Homo sapiens TNFSF13B – Tumor necrosis factor ligand superfamily member 13B

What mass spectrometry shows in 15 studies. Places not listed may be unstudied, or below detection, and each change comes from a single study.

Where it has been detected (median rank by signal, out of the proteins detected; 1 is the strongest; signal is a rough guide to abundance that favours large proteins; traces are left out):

- OE33 cells | #220 of 3700 (1 study)
- QH cells | #260 of 3500 (1 study)
- nasal epithelium ALI culture (Homo sapiens with Severe acute respiratory syndrome coronavirus 2) | #330 of 4300 (1 study)
- nasal epithelium ALI culture | #350 of 4300 (1 study)
- MO3.13 cells | #1100 of 1600 (1 study)
- liver metastasis | #2200 of 7000 (1 study)
- U937 cells | #2300 of 4400 (3 studies, 1800 to 2400)
- RPMI 8226 cells | #2800 of 4900 (1 study)
- SK-MEL-2 cells | #4100 of 6600 (1 study)
- lung | #6000 of 8800 (1 study)

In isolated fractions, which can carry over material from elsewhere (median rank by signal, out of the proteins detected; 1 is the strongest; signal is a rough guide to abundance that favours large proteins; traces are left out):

- nasal epithelial cells, mucus | #400 of 4000 (1 study)
- bronchial epithelial cells, mucus | #520 of 4000 (1 study)

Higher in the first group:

- cultured human brain endothelial cells; interferon gamma vs untreated: quantified only in Brain IFNγ (n=3)
- cultured human cardiac endothelial cells; interferon gamma vs untreated: quantified only in Cardiac IFNγ (n=3)
- FACS-sorted erythroid cells from in vitro differentiation of human CD34+ hematopoietic stem and progenitor cells; orthochromatic stage vs polychromatophilic stage: 1.8-fold (n=4)
- cultured human umbilical vein endothelial cells; interferon gamma vs untreated: quantified only in HUVEC IFNγ (n=3)
- human SK-MEL-2 melanoma cells; CDS2 knockout vs control sgRNA: 1.7-fold (n=4)

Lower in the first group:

- human LX2 hepatic stellate cells; A-83-01 vs no inhibitor, both with TGFb: 1.6-fold (n=3)
- human U1 promonocytic cells latently infected with HIV-1; prostratin vs untreated: 3-fold (n=3)
- human U1 promonocytic cells latently infected with HIV-1; DON vs untreated: 1.4-fold (n=3)
- human U1 promonocytic cells latently infected with HIV-1; DON plus prostratin vs untreated: 1.8-fold (n=3)
- human U937 promonocytic cells; prostratin vs untreated: 1.7-fold (n=3)
- human U937 promonocytic cells; DON vs untreated: 1.6-fold (n=3)
- human U937 promonocytic cells; DON plus prostratin vs untreated: 1.8-fold (n=3)